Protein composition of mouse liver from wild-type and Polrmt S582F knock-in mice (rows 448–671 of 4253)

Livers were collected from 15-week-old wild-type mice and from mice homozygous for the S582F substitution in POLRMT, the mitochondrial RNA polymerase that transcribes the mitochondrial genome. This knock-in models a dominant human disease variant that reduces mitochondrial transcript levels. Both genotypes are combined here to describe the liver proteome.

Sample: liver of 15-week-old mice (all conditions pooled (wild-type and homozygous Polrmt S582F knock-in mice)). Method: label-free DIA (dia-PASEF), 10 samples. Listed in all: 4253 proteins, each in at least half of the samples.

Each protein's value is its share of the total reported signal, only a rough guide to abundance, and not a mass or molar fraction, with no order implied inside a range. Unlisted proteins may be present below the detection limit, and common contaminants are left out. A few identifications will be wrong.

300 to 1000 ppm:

| Symbol | Name |
| --- | --- |
| Aadat | Kynurenine/alpha-aminoadipate aminotransferase, mitochondrial |
| Aass | Alpha-aminoadipic semialdehyde synthase, mitochondrial |
| Abat | 4-aminobutyrate aminotransferase, mitochondrial |
| Acad8 | Isobutyryl-CoA dehydrogenase, mitochondrial |
| Acadsb | Short/branched chain specific acyl-CoA dehydrogenase, mitochondrial |
| Acsm5 | Acyl-coenzyme A synthetase ACSM5, mitochondrial |
| Agxt | Alanine--glyoxylate aminotransferase |
| Alad | Delta-aminolevulinic acid dehydratase |
| Amacr | Alpha-methylacyl-CoA racemase |
| Apoc1 | Apolipoprotein C-I |
| Arpc5 | Actin-related protein 2/3 complex subunit 5 |
| Atp1a1 | Sodium/potassium-transporting ATPase subunit alpha-1 |
| Atp5mf | ATP synthase F(0) complex subunit f, mitochondrial |
| Atp5mg | ATP synthase F(0) complex subunit g, mitochondrial |
| Baat | Bile acid-CoA:amino acid N-acyltransferase |
| Bckdha | 2-oxoisovalerate dehydrogenase subunit alpha, mitochondrial |
| C3 | Complement C3 |
| Canx | Calnexin |
| Capza2 | F-actin-capping protein subunit alpha-2 |
| Cbs | Cystathionine beta-synthase |
| Cct2 | T-complex protein 1 subunit beta |
| Cct3 | T-complex protein 1 subunit gamma |
| Ces2c | Acylcarnitine hydrolase |
| Cfl2 | Cofilin-2 |
| Chdh | Choline dehydrogenase, mitochondrial |
| Coq9 | Ubiquinone biosynthesis protein COQ9, mitochondrial |
| Cox5b | Cytochrome c oxidase subunit 5B, mitochondrial |
| Cox6a1 | Cytochrome c oxidase subunit 6A1, mitochondrial |
| Cox6c | Cytochrome c oxidase subunit 6C |
| Cpq | Carboxypeptidase Q |
| Cpt1a | Carnitine O-palmitoyltransferase 1, liver isoform |
| Cpt2 | Carnitine O-palmitoyltransferase 2, mitochondrial |
| Ctsb | Cathepsin B |
| Ctsz | Cathepsin Z |
| Cyb5r3 | NADH-cytochrome b5 reductase 3 |
| Cyp27a1 | Sterol 26-hydroxylase, mitochondrial |
| Cyp2c29 | Cytochrome P450 2C29 |
| Cyp2d9 | Cytochrome P450 2D9 |
| Cyp2e1 | Cytochrome P450 2E1 |
| Dcxr | L-xylulose reductase |
| Ddah1 | N(G),N(G)-dimethylarginine dimethylaminohydrolase 1 |
| Ddb1 | DNA damage-binding protein 1 |
| Ddx39b | Spliceosome RNA helicase Ddx39b |
| Decr2 | Peroxisomal 2,4-dienoyl-CoA reductase [(3E)-enoyl-CoA-producing] |
| Dhdh | Trans-1,2-dihydrobenzene-1,2-diol dehydrogenase |
| Dld | Dihydrolipoyl dehydrogenase, mitochondrial |
| Dnpep | Aspartyl aminopeptidase |
| Dpyd | Dihydropyrimidine dehydrogenase [NADP(+)] |
| Dynll2 | Dynein light chain 2, cytoplasmic |
| Ech1 | Delta(3,5)-Delta(2,4)-dienoyl-CoA isomerase, mitochondrial |
| Echdc2 | Enoyl-CoA hydratase domain-containing protein 2, mitochondrial |
| Eif2s1 | Eukaryotic translation initiation factor 2 subunit 1 |
| Eif5a | Eukaryotic translation initiation factor 5A-1 |
| Endog | Endonuclease G, mitochondrial |
| Eprs1 | Bifunctional glutamate/proline--tRNA ligase |
| Erp29 | Endoplasmic reticulum resident protein 29 |
| Fabp2 | Fatty acid-binding protein, intestinal |
| Fabp5 | Fatty acid-binding protein 5 |
| Fgg | Fibrinogen gamma chain |
| Fkbp4 | Peptidyl-prolyl cis-trans isomerase FKBP4 |
| Ganab | Neutral alpha-glucosidase AB |
| Gss | Glutathione synthetase |
| Gsta4 | Glutathione S-transferase A4 |
| Gstt3 | Glutathione S-transferase theta-3 |
| H1-5 | Histone H1.5 |
| H2az1/H2az2 | Histone H2A.Z |
| Hao1 | 2-Hydroxyacid oxidase 1 |
| Hibch | 3-hydroxyisobutyryl-CoA hydrolase, mitochondrial |
| Hnrnpc | Heterogeneous nuclear ribonucleoproteins C1/C2 |
| Hnrnpd | Heterogeneous nuclear ribonucleoprotein D0 |
| Hnrnpf | Heterogeneous nuclear ribonucleoprotein F |
| Hoga1 | 4-hydroxy-2-oxoglutarate aldolase, mitochondrial |
| Hsd3b5 | NADPH-dependent 3-keto-steroid reductase Hsd3b5 |
| Immt | MICOS complex subunit Mic60 |
| Kmo | Kynurenine 3-monooxygenase |
| Kng1 | Kininogen-1 |
| Kyat3 | Kynurenine--oxoglutarate transaminase 3 |
| Lcp1 | Plastin-2 |
| Lmna | Prelamin-A/C |
| Man1a1 | Mannosyl-oligosaccharide 1,2-alpha-mannosidase IA |
| Maob | Amine oxidase [flavin-containing] B |
| Mccc1 | Methylcrotonoyl-CoA carboxylase subunit alpha, mitochondrial |
| Mmut | Methylmalonyl-CoA mutase, mitochondrial |
| Mtarc2 | Mitochondrial amidoxime reducing component 2 |
| Mtdh | Protein LYRIC |
| Ncl | Nucleolin |
| Ndufa13 | NADH dehydrogenase [ubiquinone] 1 alpha subcomplex subunit 13 |
| Ndufa5 | NADH dehydrogenase [ubiquinone] 1 alpha subcomplex subunit 5 |
| Ndufa7 | NADH dehydrogenase [ubiquinone] 1 alpha subcomplex subunit 7 |
| Ndufb10 | NADH dehydrogenase [ubiquinone] 1 beta subcomplex subunit 10 |
| Ndufs3 | NADH dehydrogenase [ubiquinone] iron-sulfur protein 3, mitochondrial |
| Ndufv1 | NADH dehydrogenase [ubiquinone] flavoprotein 1, mitochondrial |
| Nit1 | Deaminated glutathione amidase |
| Nqo2 | Ribosyldihydronicotinamide dehydrogenase [quinone] |
| Oat | Ornithine aminotransferase, mitochondrial |
| Ogdh | 2-oxoglutarate dehydrogenase complex component E1 |
| Pcbd1 | Pterin-4-alpha-carbinolamine dehydratase |
| Pccb | Propionyl-CoA carboxylase beta chain, mitochondrial |
| Pck1 | Phosphoenolpyruvate carboxykinase, cytosolic [GTP] |
| Pcyt2 | Ethanolamine-phosphate cytidylyltransferase |
| Pdha1 | Pyruvate dehydrogenase E1 component subunit alpha, somatic form, mitochondrial |
| Pdhb | Pyruvate dehydrogenase E1 component subunit beta, mitochondrial |
| Pgls | 6-phosphogluconolactonase |
| Phyh | Phytanoyl-CoA dioxygenase, peroxisomal |
| Prdx4 | Peroxiredoxin-4 |
| Psma2 | Proteasome subunit alpha type-2 |
| Psma7 | Proteasome subunit alpha type-7 |
| Psme2 | Proteasome activator complex subunit 2 |
| Rae1 | mRNA export factor |
| Ran | GTP-binding nuclear protein Ran |
| Reep6 | Receptor expression-enhancing protein 6 |
| Rhoa | Transforming protein RhoA |
| Rnh1 | Ribonuclease inhibitor |
| Rpl15 | Large ribosomal subunit protein eL15 |
| Rpl17 | Large ribosomal subunit protein uL22 |
| Rpl24 | Large ribosomal subunit protein eL24 |
| Rpl26 | Large ribosomal subunit protein uL24 |
| Rpl29 | Large ribosomal subunit protein eL29 |
| Rpl35a | Large ribosomal subunit protein eL33 |
| Rpl37a | Large ribosomal subunit protein eL43 |
| Rpn1 | Dolichyl-diphosphooligosaccharide--protein glycosyltransferase subunit 1 |
| Rps11 | Small ribosomal subunit protein uS17 |
| Rps13 | Small ribosomal subunit protein uS15 |
| Rps14 | Small ribosomal subunit protein uS11 |
| Rps15a | Small ribosomal subunit protein uS8 |
| Rps17 | Small ribosomal subunit protein eS17 |
| Rps24 | Small ribosomal subunit protein eS24 |
| Rps5 | Small ribosomal subunit protein uS7 |
| Sec14l4 | SEC14-like protein 4 |
| Sec23a | Protein transport protein Sec23A |
| Sec31a | Protein transport protein Sec31A |
| Serpina1c | Alpha-1-antitrypsin 1-3 |
| Serpina1d | Alpha-1-antitrypsin 1-4 |
| Serpinc1 | Antithrombin-III |
| Sfxn3 | Sideroflexin-3 |
| Sh3bgrl | Adapter Sh3bgrl |
| Srsf3 | Serine/arginine-rich splicing factor 3 |
| St13 | Hsc70-interacting protein |
| Stip1 | Stress-induced-phosphoprotein 1 |
| Sult1a1 | Sulfotransferase 1A1 |
| Sult2a8 | Sulfotransferase 2A8 |
| Syncrip | Heterogeneous nuclear ribonucleoprotein Q |
| Tbca | Tubulin-specific chaperone A |
| Tcp1 | T-complex protein 1 subunit alpha |
| Timm8a1 | Mitochondrial import inner membrane translocase subunit Tim8 A |
| Tubb2a | Tubulin beta-2A chain |
| Tubb6 | Tubulin beta-6 chain |
| Tufm | Elongation factor Tu, mitochondrial |
| Txndc12 | Thioredoxin domain-containing protein 12 |
| Uba1 | Ubiquitin-like modifier-activating enzyme 1 |
| Uqcrq | Cytochrome b-c1 complex subunit 8 |
| Usp15 | Ubiquitin carboxyl-terminal hydrolase 15 |
| Vcl | Vinculin |
| Vtn | Vitronectin |
| Xylb | Xylulose kinase |

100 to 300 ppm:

| Gene name | Description |
| --- | --- |
| Aadac | Arylacetamide deacetylase |
| Acaa1a | 3-ketoacyl-CoA thiolase A, peroxisomal |
| Acot13 | Acyl-coenzyme A thioesterase 13 |
| Acot4 | Peroxisomal succinyl-coenzyme A thioesterase |
| Acox2 | Peroxisomal acyl-coenzyme A oxidase 2 |
| Adhfe1 | Hydroxyacid-oxoacid transhydrogenase, mitochondrial |
| Anxa7 | Annexin A7 |
| Arf5 | ADP-ribosylation factor 5 |
| As3mt | Arsenite methyltransferase |
| B2m | Beta-2-microglobulin |
| Bckdhb | 2-oxoisovalerate dehydrogenase subunit beta, mitochondrial |
| Ca2 | Carbonic anhydrase 2 |
| Cct6a | T-complex protein 1 subunit zeta |
| Ces1 | Liver carboxylesterase 1 |
| Creg1 | Protein CREG1 |
| Ddc | Aromatic-L-amino-acid decarboxylase |
| Dnaja1 | DnaJ homolog subfamily A member 1 |
| Dnajc25 | DnaJ homolog subfamily C member 25 |
| Erp44 | Endoplasmic reticulum resident protein 44 |
| Gcsh | Glycine cleavage system H protein, mitochondrial |
| Gda | Guanine deaminase |
| Glrx5 | Glutaredoxin-related protein 5, mitochondrial |
| Gnai2 | Guanine nucleotide-binding protein G(i) subunit alpha-2 |
| Gpt2 | Alanine aminotransferase 2 |
| Gstk1 | Glutathione S-transferase kappa 1 |
| H6pd | GDH/6PGL endoplasmic bifunctional protein |
| Hdhd2 | Haloacid dehalogenase-like hydrolase domain-containing protein 2 |
| Hnrnpu | Heterogeneous nuclear ribonucleoprotein U |
| Kyat1 | Kynurenine--oxoglutarate transaminase 1 |
| Lrpap1 | Alpha-2-macroglobulin receptor-associated protein |
| Macrod1 | ADP-ribose glycohydrolase MACROD1 |
| Mrpl12 | Large ribosomal subunit protein bL12m |
| Mtch2 | Mitochondrial carrier homolog 2 |
| Naca | Nascent polypeptide-associated complex subunit alpha, muscle-specific form |
| Ndufa10 | NADH dehydrogenase [ubiquinone] 1 alpha subcomplex subunit 10, mitochondrial |
| Ola1 | Obg-like ATPase 1 |
| Oplah | 5-oxoprolinase |
| Pa2g4 | Proliferation-associated protein 2G4 |
| Pcca | Propionyl-CoA carboxylase alpha chain, mitochondrial |
| Pecr | Peroxisomal trans-2-enoyl-CoA reductase |
| Pgd | 6-phosphogluconate dehydrogenase, decarboxylating |
| Pls3 | Plastin-3 |
| Pon3 | Serum paraoxonase/lactonase 3 |
| Por | NADPH--cytochrome P450 reductase |
| Ppt1 | Palmitoyl-protein thioesterase 1 |
| Prodh | Proline dehydrogenase 1, mitochondrial |
| Psap | Prosaposin |
| Psma3 | Proteasome subunit alpha type-3 |
| Psmd4 | 26S proteasome non-ATPase regulatory subunit 4 |
| Psme1 | Proteasome activator complex subunit 1 |
| Pter | N-acetyltaurine hydrolase |
| Rbm26 | RNA-binding protein 26 |
| Rpl19 | Large ribosomal subunit protein eL19 |
| Rpl27 | Large ribosomal subunit protein eL27 |
| Rpl32 | Large ribosomal subunit protein eL32 |
| Rpl34 | Large ribosomal subunit protein eL34 |
| Rpl35 | Large ribosomal subunit protein uL29 |
| Rpl36a | Large ribosomal subunit protein eL42 |
| Rpl5 | Large ribosomal subunit protein uL18 |
| Scrn2 | Secernin-2 |
| Sec22b | Vesicle-trafficking protein SEC22b |
| Sephs2 | Selenide, water dikinase 2 |
| Serbp1 | SERPINE1 mRNA-binding protein 1 |
| Serpina1e | Alpha-1-antitrypsin 1-5 |
| Sfxn1 | Sideroflexin-1 |
| Slc27a2 | Long-chain fatty acid transport protein 2 |
| Slc4a1 | Band 3 anion transport protein |
| Txnl1 | Thioredoxin-like protein 1 |
| Ugt2a3 | UDP-glucuronosyltransferase 2A3 |